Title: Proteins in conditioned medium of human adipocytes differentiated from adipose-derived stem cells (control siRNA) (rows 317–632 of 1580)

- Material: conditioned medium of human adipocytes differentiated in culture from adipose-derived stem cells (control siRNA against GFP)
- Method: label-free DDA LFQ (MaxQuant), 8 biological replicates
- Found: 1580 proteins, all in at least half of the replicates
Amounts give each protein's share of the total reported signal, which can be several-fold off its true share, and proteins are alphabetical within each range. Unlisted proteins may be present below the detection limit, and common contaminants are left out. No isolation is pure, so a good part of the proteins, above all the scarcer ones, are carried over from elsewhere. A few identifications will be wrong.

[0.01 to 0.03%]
symbol,protein name,annotated in
AARS1,"Alanine--tRNA ligase, cytoplasmic",cytoplasm and nucleus
ABHD14B,Putative protein-lysine deacylase ABHD14B,cytoplasm and nucleus
ACTR2,Actin-related protein 2,cytoplasm and cytoskeleton
ADH5,Alcohol dehydrogenase class-3,cytoplasm
AEBP1,Adipocyte enhancer-binding protein 1,secreted and cytoplasm
AGRN,Agrin,secreted and extracellular space
AGT,Angiotensinogen,secreted
AK3,"GTP:AMP phosphotransferase AK3, mitochondrial",mitochondrion
AKR1A1,Aldo-keto reductase family 1 member A1,cytoplasm and cytosol
AKR1C2,Aldo-keto reductase family 1 member C2,cytoplasm and cytosol
AKR1C3,Aldo-keto reductase family 1 member C3,cytoplasm
ALDOC,Fructose-bisphosphate aldolase C,
ANP32A,Acidic leucine-rich nuclear phosphoprotein 32 family member A,nucleus and cytoplasm
ANXA6,Annexin A6,cytoplasm and melanosome
AOC3,Amine oxidase [copper-containing] 3,cell membrane
AP2B1,AP-2 complex subunit beta,cell membrane and membrane
ARCN1,Coatomer subunit delta,cytoplasm and Golgi
ARHGAP1,Rho GTPase-activating protein 1,cytoplasm
ARPC2,Actin-related protein 2/3 complex subunit 2,cytoplasm and cytoskeleton
ARPC4,Actin-related protein 2/3 complex subunit 4,cytoplasm and cytoskeleton
ARSA,Arylsulfatase A,endoplasmic reticulum and lysosome
ATP6AP1,V-type proton ATPase subunit S1,endoplasmic reticulum and cytoplasmic vesicle
ATP6AP2,Renin receptor,endoplasmic reticulum and lysosome
B4GALT1,"Beta-1,4-galactosyltransferase 1",Golgi and cell membrane
B4GAT1,"Beta-1,4-glucuronyltransferase 1",Golgi
CALB2,Calretinin,synapse and cell projection
CALD1,Caldesmon,cytoplasm and cytoskeleton
CAND1,Cullin-associated NEDD8-dissociated protein 1,cytoplasm and nucleus
CAPN2,Calpain-2 catalytic subunit,cytoplasm and cell membrane
CAPNS1,Calpain small subunit 1,cytoplasm and cell membrane
CAT,Catalase,peroxisome
CBR1,Carbonyl reductase [NADPH] 1,cytoplasm
CCN2,CCN family member 2,secreted and extracellular space
CCT3,T-complex protein 1 subunit gamma,cytoplasm
CD44,CD44 antigen,cell membrane and cell projection
CD59,CD59 glycoprotein,cell membrane and secreted
CHID1,Chitinase domain-containing protein 1,secreted and lysosome
CNDP2,Cytosolic non-specific dipeptidase,cytoplasm
COL16A1,Collagen alpha-1(XVI) chain,secreted and extracellular space
COMP,Cartilage oligomeric matrix protein,secreted and extracellular space
CORO1C,Coronin-1C,cell membrane and cell projection
CPPED1,Serine/threonine-protein phosphatase CPPED1,cytoplasm
CPQ,Carboxypeptidase Q,endoplasmic reticulum and Golgi
CTHRC1,Collagen triple helix repeat-containing protein 1,secreted and extracellular space
CTSA,Lysosomal protective protein,lysosome
CTSC,Dipeptidyl peptidase 1,lysosome
CTSL,Procathepsin L,lysosome and apical cell membrane
CYCS,Cytochrome c,mitochondrion
DBI,Acyl-CoA-binding protein,endoplasmic reticulum and Golgi
DDAH2,Putative hydrolase DDAH2,cytoplasm and mitochondrion
DKK3,Dickkopf-related protein 3,secreted
DLD,"Dihydrolipoyl dehydrogenase, mitochondrial",mitochondrion and nucleus
DNPEP,Aspartyl aminopeptidase,cytoplasm
DPP3,Dipeptidyl peptidase 3,cytoplasm and cytosol
ECH1,"Delta(3,5)-Delta(2,4)-dienoyl-CoA isomerase, mitochondrial",mitochondrion and peroxisome
ECM2,Extracellular matrix protein 2,secreted and extracellular space
EEA1,Early endosome antigen 1,cytoplasm and early endosome membrane
EEF1D,Elongation factor 1-delta,nucleus
EIF4A2,Eukaryotic initiation factor 4A-II,
ERP29,Endoplasmic reticulum resident protein 29,endoplasmic reticulum and melanosome
FDPS,Farnesyl pyrophosphate synthase,cytoplasm
FERMT2,Fermitin family homolog 2,cytoplasm and cell cortex
FH,"Fumarate hydratase, mitochondrial",mitochondrion and cytoplasm
FLNB,Filamin-B,cytoplasm and cell cortex
FSCN1,Fascin,cytoplasm and cytosol
FST,Follistatin,secreted and nucleus
G6PD,Glucose-6-phosphate 1-dehydrogenase,cytoplasm and cytosol
GBA1,Lysosomal acid glucosylceramidase,lysosome
GLO1,Lactoylglutathione lyase,
GLOD4,Glyoxalase domain-containing protein 4,mitochondrion
GNPDA1,Glucosamine-6-phosphate deaminase 1,cytoplasm
GNPTG,N-acetylglucosamine-1-phosphotransferase subunit gamma,secreted and Golgi
GOT1,"Aspartate aminotransferase, cytoplasmic",cytoplasm
GPC4,Glypican-4,cell membrane and secreted
GSR,"Glutathione reductase, mitochondrial",mitochondrion and cytoplasm
GSS,Glutathione synthetase,
GSTO1,Glutathione S-transferase omega-1,cytoplasm and cytosol
H2BC13/H2BC14/H2BC15/…,Histone H2B type 1-L,nucleus and chromosome
H3C1,Histone H3.1,nucleus and chromosome
H4C1,Histone H4,nucleus and chromosome
HDGF,Hepatoma-derived growth factor,nucleus and cytoplasm
HK1,Hexokinase-1,mitochondrion and cytoplasm
HMGA1,High mobility group protein HMG-I/HMG-Y,nucleus and chromosome
HSPA4,Heat shock 70 kDa protein 4,cytoplasm
ILF2,Interleukin enhancer-binding factor 2,nucleus and nucleolus
ILF3,Interleukin enhancer-binding factor 3,nucleus and nucleolus
INHBA,Inhibin beta A chain,secreted
IPO5,Importin-5,cytoplasm and nucleus
IQGAP1,Ras GTPase-activating-like protein IQGAP1,cell membrane and nucleus
KPNB1,Importin subunit beta-1,cytoplasm and nucleus
LAP3,Cytosol aminopeptidase,cytoplasm
LOXL1,Lysyl oxidase homolog 1,secreted and extracellular space
LTBP4,Latent-transforming growth factor beta-binding protein 4,secreted and extracellular space
MAN2A1,Alpha-mannosidase 2,Golgi
MANF,Mesencephalic astrocyte-derived neurotrophic factor,secreted and endoplasmic reticulum
MIF,Macrophage migration inhibitory factor,secreted and cytoplasm
MYL12A/MYL12B,Myosin regulatory light chain 12A,
NAGLU,Alpha-N-acetylglucosaminidase,lysosome
NAMPT,Nicotinamide phosphoribosyltransferase,nucleus and cytoplasm
OTUB1,Ubiquitin thioesterase OTUB1,cytoplasm
P4HA2,Prolyl 4-hydroxylase subunit alpha-2,endoplasmic reticulum
PAMR1,Inactive serine protease PAMR1,secreted
PCBP1,Poly(rC)-binding protein 1,nucleus and cytoplasm
PCMT1,Protein-L-isoaspartate(D-aspartate) O-methyltransferase,cytoplasm and cytosol
PDCD6IP,Programmed cell death 6-interacting protein,cytoplasm and cytosol
PEPD,Xaa-Pro dipeptidase,
PPIC,Peptidyl-prolyl cis-trans isomerase C,cytoplasm
PRCP,Lysosomal Pro-X carboxypeptidase,lysosome
PRKACA/PRKACB,cAMP-dependent protein kinase catalytic subunit alpha,cytoplasm and cell membrane
PRNP,Major prion protein,cell membrane and Golgi
PROS1,Vitamin K-dependent protein S,secreted
PSMA3,Proteasome subunit alpha type-3,cytoplasm and nucleus
PSMA4,Proteasome subunit alpha type-4,cytoplasm and nucleus
PSMB2,Proteasome subunit beta type-2,cytoplasm and nucleus
PSMB3,Proteasome subunit beta type-3,cytoplasm and nucleus
PSMB6,Proteasome subunit beta type-6,cytoplasm and nucleus
PSME1,Proteasome activator complex subunit 1,
PSME2,Proteasome activator complex subunit 2,
PTBP1,Polypyrimidine tract-binding protein 1,nucleus
PTGR1,Prostaglandin reductase 1,cytoplasm
PTPRK,Receptor-type tyrosine-protein phosphatase kappa,cell junction and adherens junction
PYGL,"Glycogen phosphorylase, liver form",cytoplasm and cytosol
RAD23B,UV excision repair protein RAD23 homolog B,nucleus and cytoplasm
RARRES2,Retinoic acid receptor responder protein 2,secreted
RNH1,Ribonuclease inhibitor,cytoplasm and nucleus
RNPEP,Aminopeptidase B,secreted
RO60,RNA-binding protein RO60,cytoplasm
RPL10A,Large ribosomal subunit protein uL1,cytoplasm
RPL12,Large ribosomal subunit protein uL11,cytoplasm
RPSA,Small ribosomal subunit protein uS2,cell membrane and cytoplasm
RSU1,Ras suppressor protein 1,
RTN4,Reticulon-4,endoplasmic reticulum and cell membrane
S100A10,Protein S100-A10,
SDCBP,Syntenin-1,cell junction and focal adhesion
SEC23A,Protein transport protein Sec23A,cytoplasmic vesicle and copii-coated vesicle membrane
SEPTIN11,Septin-11,cytoplasm and cytoskeleton
SEPTIN2,Septin-2,cytoplasm and cytoskeleton
SERPINI1,Neuroserpin,secreted and cytoplasmic vesicle
SET/SETSIP,Protein SET,cytoplasm and cytosol
SIAE,Sialate O-acetylesterase,lysosome and cytoplasm
SRI,Sorcin,cytoplasm and sarcoplasmic reticulum membrane
SRPX,Sushi repeat-containing protein SRPX,cell surface
SSC5D,Soluble scavenger receptor cysteine-rich domain-containing protein SSC5D,secreted and cytoplasm
ST13/ST13P4/ST13P5,Hsc70-interacting protein,cytoplasm
STC2,Stanniocalcin-2,secreted
SYNCRIP,Heterogeneous nuclear ribonucleoprotein Q,cytoplasm and microsome
TAGLN2,Transgelin-2,
TCP1,T-complex protein 1 subunit alpha,cytoplasm and cytosol
TGFBR3,Transforming growth factor beta receptor type 3,cell membrane and secreted
THY1,Thy-1 membrane glycoprotein,cell membrane
TLN2,Talin-2,cytoplasm and cell junction
TP53I3,Quinone oxidoreductase PIG3,
TPT1,Translationally-controlled tumor protein,cytoplasm
TUBA1B/TUBA4A,Tubulin alpha-1B chain,cytoplasm and cytoskeleton
TWF2,Twinfilin-2,cytoplasm and cytoskeleton
UBA1,Ubiquitin-like modifier-activating enzyme 1,cytoplasm and mitochondrion
UBE2L3,Ubiquitin-conjugating enzyme E2 L3,nucleus and cytoplasm
UBE2N/UBE2NL,Ubiquitin-conjugating enzyme E2 N,nucleus and cytoplasm
UBE2V1,Ubiquitin-conjugating enzyme E2 variant 1,nucleus
VASN,Vasorin,membrane and secreted
VPS35,Vacuolar protein sorting-associated protein 35,cytoplasm and membrane
WARS1,"Tryptophan--tRNA ligase, cytoplasmic",cytoplasm
ZYX,Zyxin,cytoplasm and cytoskeleton

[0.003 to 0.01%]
symbol,name,annotated in
ADA,Adenosine deaminase,cell membrane and cell junction
ADAM12,Disintegrin and metalloproteinase domain-containing protein 12,cell membrane and secreted
ADAMTS1,A disintegrin and metalloproteinase with thrombospondin motifs 1,secreted and extracellular space
AHCY,Adenosylhomocysteinase,cytoplasm and melanosome
AK1,Adenylate kinase isoenzyme 1,cytoplasm
AKAP12,A-kinase anchor protein 12,cytoplasm and cell cortex
ALDH9A1,4-trimethylaminobutyraldehyde dehydrogenase,cytoplasm and cytosol
ANGPTL4,Angiopoietin-related protein 4,secreted and extracellular space
ANP32B,Acidic leucine-rich nuclear phosphoprotein 32 family member B,nucleus and cytoplasm
ANXA1,Annexin A1,nucleus and cytoplasm
ANXA5,Annexin A5,
AP2M1,AP-2 complex subunit mu,cell membrane and membrane
APEH,Acylamino-acid-releasing enzyme,cytoplasm
APEX1,DNA repair nuclease/redox regulator APEX1,nucleus and nucleolus
ARPC1B,Actin-related protein 2/3 complex subunit 1B,cytoplasm and cytoskeleton
ARPC3,Actin-related protein 2/3 complex subunit 3,cytoplasm and cytoskeleton
ARPC5,Actin-related protein 2/3 complex subunit 5,cytoplasm and cytoskeleton
ATRN,Attractin,cell membrane and secreted
BMPER,BMP-binding endothelial regulator protein,secreted
C1QBP,"Complement component 1 Q subcomponent-binding protein, mitochondrial",mitochondrion and nucleus
C1QTNF1,Complement C1q tumor necrosis factor-related protein 1,secreted
C2,Complement C2,secreted and cell surface
C4A,Complement C4-A,secreted and synapse
CAP1,Adenylyl cyclase-associated protein 1,cell membrane
CAPN1,Calpain-1 catalytic subunit,cytoplasm and cell membrane
CAPZA1,F-actin-capping protein subunit alpha-1,cytoplasm and cytoskeleton
CAPZB,F-actin-capping protein subunit beta,cytoplasm and cytoskeleton
CCT2,T-complex protein 1 subunit beta,cytoplasm
CCT4,T-complex protein 1 subunit delta,cytoplasm and melanosome
CCT5,T-complex protein 1 subunit epsilon,cytoplasm and cytoskeleton
CCT6A,T-complex protein 1 subunit zeta,cytoplasm
CCT7,T-complex protein 1 subunit eta,cytoplasm
CCT8,T-complex protein 1 subunit theta,cytoplasm and cytoskeleton
CD14,Monocyte differentiation antigen CD14,cell membrane and secreted
CD81,CD81 antigen,cell membrane and basolateral cell membrane
CDH11,Cadherin-11,cell membrane
CDH2,Cadherin-2,cell membrane and sarcolemma
CFI,Complement factor I,secreted and extracellular space
CFL2,Cofilin-2,nucleus and cytoplasm
CLEC11A,C-type lectin domain family 11 member A,cytoplasm and secreted
CLEC3B,Tetranectin,secreted
CMBL,Carboxymethylenebutenolidase homolog,cytoplasm and cytosol
COL11A1,Collagen alpha-1(XI) chain,secreted and extracellular space
COPA,Coatomer subunit alpha,cytoplasm and Golgi
COPS4,COP9 signalosome complex subunit 4,cytoplasm and nucleus
CRK,Adapter molecule crk,cytoplasm and cell membrane
CRTAP,Cartilage-associated protein,secreted and extracellular space
CSRP1,Cysteine and glycine-rich protein 1,nucleus
CYB5A,Cytochrome b5,endoplasmic reticulum and microsome membrane
DCTN2,Dynactin subunit 2,cytoplasm and cytoskeleton
DDAH1,"N(G),N(G)-dimethylarginine dimethylaminohydrolase 1",
DDX39B/DDX39A,Spliceosome RNA helicase DDX39B,nucleus and cytoplasm
DNPH1,5-hydroxymethyl-dUMP N-hydrolase,cytoplasm and nucleus
DPYSL3,Dihydropyrimidinase-related protein 3,cytoplasm and cell projection
EEF1B2,Elongation factor 1-beta,
EHD2,EH domain-containing protein 2,cell membrane and membrane
EIF4G1,Eukaryotic translation initiation factor 4 gamma 1,cytoplasm and nucleus
EPB41L3,Band 4.1-like protein 3,cytoplasm and cytoskeleton
ERAP2,Endoplasmic reticulum aminopeptidase 2,endoplasmic reticulum
EXT1,Exostosin-1,Golgi and endoplasmic reticulum
EXT2,Exostosin-2,Golgi and endoplasmic reticulum
FAM3C,Protein FAM3C,secreted and cytoplasmic vesicle
FHL1,Four and a half LIM domains protein 1,cytoplasm and nucleus
FKBP3,Peptidyl-prolyl cis-trans isomerase FKBP3,nucleus
FKBP7,Peptidyl-prolyl cis-trans isomerase FKBP7,endoplasmic reticulum
FTO,Alpha-ketoglutarate-dependent dioxygenase FTO,nucleus and cytoplasm
FUCA2,Plasma alpha-L-fucosidase,secreted
GAA,Lysosomal alpha-glucosidase,lysosome
GATD3,"Glutamine amidotransferase-like class 1 domain-containing protein 3, mitochondrial",mitochondrion
GDI1,Rab GDP dissociation inhibitor alpha,cytoplasm and Golgi
GGH,Gamma-glutamyl hydrolase,secreted and extracellular space
GLRX,Glutaredoxin-1,cytoplasm
GNS,N-acetylglucosamine-6-sulfatase,lysosome
GPNMB,Transmembrane glycoprotein NMB,cell membrane and melanosome membrane
GSTM2,Glutathione S-transferase Mu 2,cytoplasm
HAPLN1,Hyaluronan and proteoglycan link protein 1,secreted and extracellular space
HARS1,"Histidine--tRNA ligase, cytoplasmic",cytoplasm
HEBP1,Heme-binding protein 1,cytoplasm
HEBP2,Heme-binding protein 2,cytoplasm and mitochondrion
HINT1,Adenosine 5'-monophosphoramidase HINT1,cytoplasm and nucleus
HMGB1,High mobility group protein B1,nucleus and chromosome
HNRNPC/HNRNPCL4/HNRNPCL3/…,Heterogeneous nuclear ribonucleoproteins C1/C2,nucleus
HSPD1,"60 kDa heat shock protein, mitochondrial",mitochondrion
HSPE1,"10 kDa heat shock protein, mitochondrial",mitochondrion
HYOU1,Hypoxia up-regulated protein 1,endoplasmic reticulum
IGF2R,Cation-independent mannose-6-phosphate receptor,Golgi and endosome membrane
IGFBP6,Insulin-like growth factor-binding protein 6,secreted
ISOC1,Isochorismatase domain-containing protein 1,
LAMP1,Lysosome-associated membrane glycoprotein 1,lysosome and endosome membrane
LASP1,LIM and SH3 domain protein 1,cytoplasm and cell cortex
LFNG,"Beta-1,3-N-acetylglucosaminyltransferase lunatic fringe",Golgi
LMAN2,Vesicular integral-membrane protein VIP36,endoplasmic reticulum and Golgi
LMNB1,Lamin-B1,nucleus
LTBP1,Latent-transforming growth factor beta-binding protein 1,secreted and extracellular space
MAN2B1,Lysosomal alpha-mannosidase,lysosome
MAP4,Microtubule-associated protein 4,cytoplasm and cytoskeleton
MAPRE1,Microtubule-associated protein RP/EB family member 1,cytoplasm and cytoskeleton
MARCKS,Myristoylated alanine-rich C-kinase substrate,cell membrane and cytoplasm
MARCO,Macrophage receptor MARCO,cell membrane
MASP1,Mannan-binding lectin serine protease 1,secreted
MATN2,Matrilin-2,secreted
MCAM,Cell surface glycoprotein MUC18,membrane
MFGE8,Lactadherin,membrane and secreted
MINPP1,Multiple inositol polyphosphate phosphatase 1,endoplasmic reticulum and secreted
MMP19,Matrix metalloproteinase-19,secreted and extracellular space
MYOF,Myoferlin,cell membrane and nucleus
NAGA,Alpha-N-acetylgalactosaminidase,lysosome
NAXE,NAD(P)H-hydrate epimerase,mitochondrion and secreted
NRCAM,Neuronal cell adhesion molecule,cell membrane and cell projection
NUCKS1,Nuclear ubiquitous casein and cyclin-dependent kinase substrate 1,nucleus and chromosome
NUDT5,ADP-sugar pyrophosphatase,nucleus
NUMA1,Nuclear mitotic apparatus protein 1,nucleus and nucleoplasm
OGN,Mimecan,secreted and extracellular space
PABPC1,Polyadenylate-binding protein 1,cytoplasm and stress granule
PAICS,Bifunctional phosphoribosylaminoimidazole carboxylase/phosphoribosylaminoimidazole succinocarboxamide synthetase,
PARVA,Alpha-parvin,cell junction and focal adhesion
PCSK9,Proprotein convertase subtilisin/kexin type 9,cytoplasm and secreted
PGM2,Phosphopentomutase,cytoplasm and cytosol
PLBD2,Putative phospholipase B-like 2,lysosome
PPP2R1A,Serine/threonine-protein phosphatase 2A 65 kDa regulatory subunit A alpha isoform,cytoplasm and nucleus
PRELP,Prolargin,secreted and extracellular space
PRKAR2A,cAMP-dependent protein kinase type II-alpha regulatory subunit,cytoplasm and cell membrane
PROCR,Endothelial protein C receptor,membrane
PSMB4,Proteasome subunit beta type-4,cytoplasm and nucleus
PSMB7,Proteasome subunit beta type-7,cytoplasm and nucleus
PSMD2,26S proteasome non-ATPase regulatory subunit 2,
PTK7,Inactive tyrosine-protein kinase 7,membrane and cell junction
PTPA,Serine/threonine-protein phosphatase 2A activator,cytoplasm and nucleus
QPRT,Nicotinate-nucleotide pyrophosphorylase [carboxylating],
RBMX,"RNA-binding motif protein, X chromosome",nucleus
RDX,Radixin,cell membrane and cytoplasm
RPLP1,Large ribosomal subunit protein P1,
RTRAF,"RNA transcription, translation and transport factor protein",nucleus and cytoplasm
S100A4,Protein S100-A4,secreted and nucleus
SEPTIN7,Septin-7,cytoplasm and chromosome
SERPINA5,Plasma serine protease inhibitor,secreted and extracellular space
SH3BGRL,Adapter SH3BGRL,cytoplasm and cytosol
SIL1,Nucleotide exchange factor SIL1,endoplasmic reticulum
SLIT3,Slit homolog 3 protein,secreted
SRPX2,Sushi repeat-containing protein SRPX2,secreted and cytoplasm
STC1,Stanniocalcin-1,secreted
TBCA,Tubulin-specific chaperone A,cytoplasm and cytoskeleton
TIMP4,Metalloproteinase inhibitor 4,secreted
TPM1,Tropomyosin alpha-1 chain,cytoplasm and cytoskeleton
TPP1,Tripeptidyl-peptidase 1,lysosome and melanosome
TSN,Translin,cytoplasm and nucleus
TUBB,Tubulin beta chain,cytoplasm and cytoskeleton
TWF1,Twinfilin-1,cytoplasm and cytoskeleton
TXNDC17,Thioredoxin domain-containing protein 17,cytoplasm
USP5,Ubiquitin carboxyl-terminal hydrolase 5,cytoplasm and stress granule
VPS26A,Vacuolar protein sorting-associated protein 26A,cytoplasm and endosome membrane
WDR1,WD repeat-containing protein 1,cytoplasm and cytoskeleton
XYLT1,Xylosyltransferase 1,Golgi and secreted